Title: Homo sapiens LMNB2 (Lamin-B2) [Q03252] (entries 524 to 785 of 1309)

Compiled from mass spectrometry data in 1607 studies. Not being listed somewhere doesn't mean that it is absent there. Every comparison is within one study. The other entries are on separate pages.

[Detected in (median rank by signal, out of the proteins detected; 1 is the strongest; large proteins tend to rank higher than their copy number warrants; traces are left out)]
  oral squamous cell carcinoma — rank 520 of 4600 (1 study)
  outer annulus fibrosus — rank 300 of 1500 (1 study)
  cerebral arteries — rank 160 of 430 (1 study)
  skin dermal-epidermal junction — rank 240 of 920 (1 study)
  aortic valve — rank 490 of 3800 (1 study)
  LN-229 cells — rank 420 of 2900 (1 study)
  hematopoietic stem cells — rank 460 of 3500 (1 study)
  Jurkat cells — rank 610 of 5900 (18 studies, middle half 510 to 650)
  Mono-Mac-6 cells — rank 610 of 6000 (1 study)
  monocytes — rank 430 of 2900 (4 studies, 320 to 660)
  ME-1 cells — rank 600 of 5800 (1 study)
  MM.1S cells — rank 600 of 5600 (8 studies, middle half 500 to 750)
  QBI-293 cells — rank 670 of 7000 (1 study)
  NCI-H292 cells — rank 620 of 6000 (1 study)
  LP-1 cells — rank 730 of 8100 (1 study)
  proximal colon — rank 320 of 1600 (1 study)
  N/TERT keratinocytes — rank 560 of 4700 (1 study)
  induced neurons — rank 620 of 5900 (5 studies, 240 to 2000)
  MM6 cells — rank 630 of 5900 (1 study)
  Hs 766T cells — rank 400 of 2400 (2 studies, 370 to 430)
  inner annulus fibrosus — rank 260 of 970 (1 study)
  OCI cells — rank 440 of 2900 (1 study)
  BxPC-3 cells — rank 480 of 3300 (3 studies, 470 to 510)
  92-1 cells — rank 450 of 2900 (1 study)
  H226 cells — rank 460 of 3100 (1 study)
  KGN cells — rank 530 of 4100 (3 studies, 380 to 1100)
  frontal lobe — rank 450 of 3000 (1 study)
  choroid plexus organoids — rank 660 of 6300 (1 study)
  NBL-S cells — rank 520 of 3900 (1 study)
  liver metastasis — rank 700 of 7000 (1 study)
  epidermis of skin equivalent — rank 510 of 3700 (1 study)
  cerebral cortex — rank 570 of 4600 (6 studies, 180 to 910)
  distal colon — rank 330 of 1600 (1 study)
  THP-1 cells — rank 560 of 4400 (19 studies, middle half 430 to 740)
  cultured adipocytes — rank 650 of 6000 (1 study)
  K562 cells — rank 660 of 6000 (22 studies, middle half 410 to 870)
  placenta — rank 340 of 1600 (3 studies, 160 to 450)
  interventricular septum — rank 630 of 5400 (1 study)
  HCCLM3 cells — rank 650 of 5800 (1 study)
  H441 cells — rank 740 of 7600 (3 studies, 200 to 750)
  thyroid — rank 380 of 1900 (3 studies, 69 to 400)
  sural nerve — rank 260 of 920 (1 study)
  bone marrow — rank 540 of 3800 (2 studies, 82 to 990)
  A549 cells (Homo sapiens with Influenza B virus) — rank 630 of 5300 (1 study)
  Kasumi-1 cells — rank 580 of 4500 (3 studies, 380 to 1000)
  meninges — rank 460 of 2800 (2 studies, 180 to 730)
  MOLT-4 cells — rank 650 of 5600 (2 studies, 530 to 770)
  OV81.2 cells — rank 740 of 7200 (1 study)
  2102Ep cells — rank 490 of 3200 (1 study)
  C3A cells — rank 510 of 3400 (1 study)
  limbal epithelial stem cells — rank 560 of 4100 (1 study)
  fibroblastic foci — rank 390 of 2000 (2 studies, 360 to 420)
  A549-ACE2 cells (Homo sapiens with Severe acute respiratory syndrome coronavirus 2) — rank 660 of 5700 (3 studies, 160 to 1100)
  MO3.13 cells — rank 380 of 1800 (4 studies, 200 to 590)
  brown adipocytes — rank 480 of 3100 (1 study)
  LNCaP cells — rank 620 of 5000 (8 studies, middle half 420 to 1000)
  melanoma tumor — rank 460 of 2700 (1 study)
  A549-ACE2 cells — rank 660 of 5700 (3 studies, 160 to 1200)
  stratum corneum — rank 530 of 3500 (1 study)
  HFF-1 cells (Homo sapiens with Monkeypox virus) — rank 490 of 3000 (1 study)
  esophagus — rank 470 of 2800 (6 studies, 200 to 710)
  keratinocytes — rank 570 of 4100 (6 studies, 270 to 850)
  embryo — rank 310 of 1200 (1 study)
  A375R cells — rank 670 of 5600 (1 study)
  terminal ileum — rank 350 of 1500 (1 study)
  vertebra bone marrow — rank 660 of 5400 (1 study)
  UPMM3 cells — rank 510 of 3200 (1 study)
  left ventricle — rank 640 of 5000 (5 studies, 460 to 1200)
  skin — rank 380 of 1800 (15 studies, middle half 320 to 510)
  glioblastoma tumor — rank 510 of 3100 (1 study)
  OVCAR-8 cells — rank 710 of 6000 (3 studies, 410 to 760)
  KG-1 cells — rank 710 of 6000 (1 study)
  A549 cells (Homo sapiens with Severe acute respiratory syndrome coronavirus 2) — rank 580 of 4100 (4 studies, 150 to 1000)
  bladder cancer cell lines — rank 640 of 4900 (1 study)
  cartilage — rank 230 of 620 (1 study)
  aortic endothelial cells — rank 720 of 6100 (2 studies, 560 to 880)
  BEAS-2B cells — rank 460 of 2500 (3 studies, 330 to 550)
  thrombus — rank 440 of 2300 (1 study)
  DAOY cells — rank 710 of 5900 (2 studies, 290 to 1100)
  OCI-AML2 cells — rank 670 of 5200 (2 studies, 570 to 760)
  liver spheroids — rank 710 of 5900 (1 study)
  PC-3 cells — rank 700 of 5800 (10 studies, middle half 520 to 910)
  dorsal subventricular zone — rank 260 of 770 (1 study)
  H1975 cells — rank 510 of 3000 (1 study)
  hippocampal graft (Homo sapiens with Mus musculus) — rank 810 of 7600 (1 study)
  hTERT-BJ-5ta fibroblasts — rank 450 of 2300 (1 study)
  Tig120 fibroblasts — rank 550 of 3500 (1 study)
  BT-20 cells — rank 720 of 6000 (2 studies, 240 to 1200)
  RPE1 cells — rank 520 of 3000 (5 studies, 420 to 870)
  Ishikawa cells — rank 680 of 5400 (2 studies, 190 to 1200)
  diffuse intrinsic pontine glioma cells — rank 480 of 2600 (1 study)
  ECRF24 cells — rank 540 of 3300 (1 study)
  HD-MB03 cells — rank 620 of 4300 (2 studies, 620 to 630)
  meibomian gland carcinoma cells — rank 580 of 3800 (1 study)
  bronchial epithelial cells (Homo sapiens with Severe acute respiratory syndrome-related coronavirus) — rank 700 of 5400 (1 study)
  bronchial epithelial cells (Homo sapiens with Severe acute respiratory syndrome coronavirus 2) — rank 700 of 5400 (1 study)
  UPMD2 cells — rank 540 of 3200 (1 study)
  patient-derived tumoroids — rank 780 of 6600 (1 study)
  vestibular schwannoma — rank 220 of 530 (1 study)
  A431/CCKBR cells — rank 570 of 3500 (1 study)
  premotor cortex — rank 590 of 3700 (1 study)
  UPMM2 cells — rank 530 of 3000 (1 study)
  MDA-MB-468 cells — rank 730 of 5600 (5 studies, 390 to 1300)
  ChiPS4 cells — rank 610 of 3900 (1 study)
  maternal-fetal contact region — rank 340 of 1200 (1 study)
  mammary gland — rank 300 of 950 (1 study)
  LOUCY cells — rank 600 of 3600 (1 study)
  AGS cells — rank 720 of 5300 (3 studies, 580 to 840)
  SK-MEL-239 cells — rank 680 of 4700 (1 study)
  spinal cord — rank 290 of 820 (1 study)
  endometrial organoids — rank 320 of 1100 (1 study)
  temporal cortex — rank 700 of 4800 (2 studies, 640 to 750)
  skeletal muscle fibers — rank 470 of 2200 (7 studies, 250 to 600)
  THP-1 cells (Homo sapiens with Semliki Forest virus) — rank 710 of 4900 (1 study)
  SK-N-BE(2) cells — rank 820 of 6600 (2 studies, 170 to 1500)
  mature scar — rank 380 of 1400 (1 study)
  VL-17A cells — rank 800 of 6100 (1 study)
  colon goblet cells — rank 840 of 6800 (1 study)
  iPSC-derived midbrain progenitor cells — rank 830 of 6700 (1 study)
  MelJuSo cells — rank 730 of 5000 (2 studies, 430 to 1000)
  peritoneum — rank 180 of 320 (1 study)
  lung alveoli — rank 420 of 1700 (1 study)
  CHLA-266 cells — rank 540 of 2700 (1 study)
  epithelial cells — rank 550 of 2900 (1 study)
  inner foreskin — rank 250 of 580 (1 study)
  heart — rank 540 of 2800 (5 studies, 78 to 830)
  cardiac organoids — rank 750 of 5200 (2 studies, 690 to 820)
  PLB-985 cells — rank 810 of 5900 (1 study)
  KURAMOCHI cells — rank 750 of 5100 (1 study)
  MCF10A cells — rank 620 of 3400 (11 studies, middle half 480 to 740)
  Caki-1 cells — rank 560 of 2800 (2 studies, 480 to 640)
  outer foreskin — rank 260 of 600 (1 study)
  left ventricle myocardium — rank 450 of 1800 (2 studies, 410 to 490)
  BE(2)-C cells — rank 790 of 5400 (2 studies, 640 to 930)
  ALL-SIL cells — rank 610 of 3300 (1 study)
  SIG-M5 cells — rank 810 of 5800 (1 study)
  THP-1 macrophages — rank 670 of 4000 (10 studies, middle half 600 to 810)
  tonsil — rank 640 of 3600 (2 studies, 630 to 650)
  sonicate fluid — rank 560 of 2700 (1 study)
  MDA-MB-436 cells — rank 430 of 1600 (1 study)
  HPDE cells — rank 540 of 2500 (1 study)
  P12-ICHIKAWA cells — rank 620 of 3300 (1 study)
  adipose-derived stem cells — rank 600 of 3100 (1 study)
  CCRF-CEM cells — rank 660 of 3600 (1 study)
  H460 cells — rank 750 of 4800 (2 studies, 660 to 840)
  dental pulp stem cells — rank 720 of 4400 (1 study)
  MKN cells — rank 510 of 2200 (1 study)
  lens capsule — rank 290 of 680 (2 studies, 270 to 300)
  CFPAC-1 cells — rank 510 of 2200 (2 studies, 420 to 610)
  LN-18 cells — rank 520 of 2300 (1 study)
  HPAF-II cells — rank 570 of 2700 (3 studies, 370 to 630)
  intracranial artery — rank 230 of 420 (1 study)
  head and neck squamous cell carcinoma tumor — rank 1100 of 9200 (1 study)
  HPAC cells — rank 540 of 2400 (3 studies, 390 to 560)
  high-grade glioma — rank 650 of 3500 (2 studies, 570 to 740)
  seminal vesicle — rank 480 of 1800 (1 study)
  HUVEC-CS cells — rank 860 of 5900 (1 study)
  NCI-H838 cells — rank 620 of 3100 (1 study)
  H1688 cells — rank 520 of 2200 (1 study)
  iPSC-derived endothelial cells — rank 920 of 6700 (1 study)
  iPSC-derived neurons — rank 920 of 6800 (6 studies, 300 to 2400)
  H1299 cells — rank 960 of 7300 (3 studies, 610 to 2700)
  bronchoalveolar lavage fluid — rank 770 of 4600 (1 study)
  NCI-H2030 cells — rank 850 of 5600 (2 studies, 700 to 1000)
  ACH-3P cells — rank 580 of 2600 (1 study)
  appendix — rank 510 of 2000 (1 study)
  Huh7 xenograft tumor (Homo sapiens with Mus musculus) — rank 760 of 4400 (1 study)
  BT-474 cells — rank 880 of 5800 (4 studies, 240 to 1200)
  cytotrophoblast progenitor cells — rank 620 of 2900 (1 study)
  frontal cortex — rank 700 of 3700 (5 studies, 440 to 1100)
  3D bone model — rank 670 of 3300 (1 study)
  pancreatic ductal adenocarcinoma xenograft (Homo sapiens with Mus musculus) — rank 620 of 2800 (1 study)
  granulosa cells — rank 740 of 4000 (4 studies, 380 to 960)
  pancreatic stellate cells — rank 760 of 4200 (1 study)
  SKM-1 cells — rank 910 of 6000 (1 study)
  HPB-ALL cells — rank 670 of 3200 (1 study)
  CD8+ T cell clones — rank 630 of 2800 (1 study)
  ACHN cells — rank 690 of 3400 (1 study)
  A549 cells (Homo sapiens with Simian adenovirus Y25 with Severe acute respiratory syndrome coronavirus 2) — rank 950 of 6400 (1 study)
  tumor-associated macrophages — rank 810 of 4700 (2 studies, 110 to 1500)
  NUGC cells — rank 570 of 2200 (1 study)
  THP-1 cells (Homo sapiens with Mycobacterium marinum) — rank 660 of 3100 (1 study)
  786-O cells — rank 520 of 1900 (2 studies, 400 to 640)
  cardiac fibroblasts — rank 680 of 3200 (2 studies, 450 to 900)
  MCF7 cells — rank 760 of 4000 (37 studies, middle half 520 to 990)
  monocytes (Homo sapiens with Zika virus) — rank 640 of 2800 (1 study)
  skeletal muscle — rank 560 of 2200 (15 studies, middle half 500 to 630)
  RT-112 cells — rank 610 of 2600 (2 studies, 360 to 850)
  HSB-2 cells — rank 700 of 3300 (1 study)
  OE33 cells — rank 820 of 4600 (2 studies, 780 to 850)
  MEG-01 cells — rank 1000 of 7300 (2 studies, 490 to 1600)
  gingival crevicular fluid — rank 360 of 880 (1 study)
  rectal cancer — rank 770 of 4000 (1 study)
  iPSC-derived cardiomyocyte differentiation culture — rank 810 of 4400 (1 study)
  dorsolateral prefrontal cortex — rank 660 of 2800 (1 study)
  brain parenchyma — rank 290 of 570 (1 study)
  alveolar type 2 epithelial cells — rank 630 of 2600 (1 study)
  ileal surface epithelium — rank 400 of 1100 (1 study)
  right atrial appendage — rank 780 of 3900 (1 study)
  motor cortex — rank 690 of 3000 (1 study)
  triple-negative breast cancer cells — rank 600 of 2300 (1 study)
  substantia nigra — rank 890 of 5000 (2 studies, 850 to 930)
  SET-2 cells — rank 970 of 5900 (1 study)
  AMO-1 cells — rank 790 of 3900 (2 studies, 440 to 1100)
  PEER cells — rank 740 of 3400 (1 study)
  epiretinal membrane — rank 430 of 1200 (1 study)
  QH cells — rank 750 of 3500 (1 study)
  HEL92.1.7 cells — rank 970 of 5800 (1 study)
  air-liquid interface bronchial epithelial cultures (Homo sapiens with Rhinovirus C) — rank 560 of 1900 (1 study)
  NB4 cells — rank 900 of 4900 (2 studies, 810 to 990)
  differentiated SH-SY5Y cells — rank 470 of 1300 (1 study)
  Caki-2 cells — rank 740 of 3300 (1 study)
  K029A cells — rank 1100 of 6600 (1 study)
  middle temporal gyrus — rank 740 of 3200 (1 study)
  hair shaft — rank 270 of 440 (1 study)
  mural thrombus — rank 550 of 1700 (1 study)
  articular cartilage — rank 330 of 630 (3 studies, 200 to 490)
  intracellular in epithelial cells (Pseudomonas aeruginosa with Homo sapiens) — rank 860 of 4200 (1 study)
  NIH:OVCAR-3 cells — rank 930 of 4900 (1 study)
  myotubes — rank 670 of 2500 (3 studies, 250 to 1400)
  microglia — rank 1100 of 7200 (1 study)
  subcutaneous adipose tissue — rank 740 of 3100 (4 studies, 400 to 1100)
  SQ20B cells — rank 760 of 3200 (1 study)
  iPSC-derived microglia — rank 920 of 4800 (4 studies, 380 to 1300)
  esophageal epithelium — rank 670 of 2500 (1 study)
  occipital cortex — rank 830 of 3800 (1 study)
  OVSAHO cells — rank 950 of 5000 (1 study)
  HGEK-16 gingival keratinocytes (Homo sapiens with Aggregatibacter aphrophilus) — rank 780 of 3300 (1 study)
  skeletal muscle myotubes — rank 790 of 3400 (2 studies, 270 to 1300)
  UT-7 cells — rank 1000 of 5900 (1 study)
  SCaBER cells — rank 1000 of 5400 (1 study)
  bone marrow-derived mesenchymal stromal cells — rank 350 of 650 (1 study)
  NCH82 cells — rank 700 of 2600 (1 study)
  sensorimotor cortex — rank 800 of 3200 (1 study)
  amniotic fluid cells — rank 670 of 2200 (2 studies, 320 to 1000)
  C-33 A cells — rank 530 of 1400 (1 study)
  lung microvascular endothelial cells — rank 970 of 4600 (1 study)
  SeAx cells — rank 840 of 3500 (1 study)
  iPSC-derived macrophages — rank 960 of 4500 (4 studies, 640 to 1300)
  SK-HEP-1 cells — rank 870 of 3600 (1 study)
  Caco-2 cells — rank 1000 of 5200 (5 studies, 400 to 1900)
  duodenum — rank 530 of 1300 (2 studies, 350 to 710)
  gingival crevicular fluid (Homo sapiens with microbial community) — rank 720 of 2500 (1 study)
  Patu-T cells — rank 760 of 2800 (1 study)
  143B cells — rank 980 of 4500 (1 study)
  adipocytes — rank 890 of 3700 (2 studies, 650 to 1100)
  intestinal organoid monolayers (Homo sapiens with microbial community) — rank 1200 of 6300 (1 study)
  MOLT-16 cells — rank 860 of 3400 (1 study)
  NP/inner annulus fibrosus — rank 470 of 990 (1 study)
  teratoma — rank 870 of 3400 (1 study)
  heart left ventricle — rank 830 of 3100 (5 studies, 550 to 990)
  pancreatic cancer cell lines — rank 880 of 3500 (1 study)
  HCT-15 cells — rank 1200 of 5900 (2 studies, 770 to 1500)
  HGEK-16 gingival keratinocytes (Homo sapiens with Aggregatibacter actinomycetemcomitans) — rank 870 of 3300 (1 study)
  type 2 skeletal muscle fibers — rank 660 of 1900 (1 study)
  SK-N-BE(2)-C cells — rank 1000 of 4700 (1 study)
  CaOV3 cells — rank 1100 of 5000 (1 study)
  brainstem — rank 970 of 4000 (1 study)
  HK-2 cells — rank 1100 of 4600 (2 studies, 770 to 1400)
  mature monocyte-derived dendritic cells (Homo sapiens with human herpesvirus 2) — rank 980 of 3800 (1 study)
  A549-ACE2 cells (Homo sapiens with Severe acute respiratory syndrome-related coronavirus) — rank 1200 of 5700 (1 study)
  liver — rank 1100 of 4700 (20 studies, middle half 620 to 1300)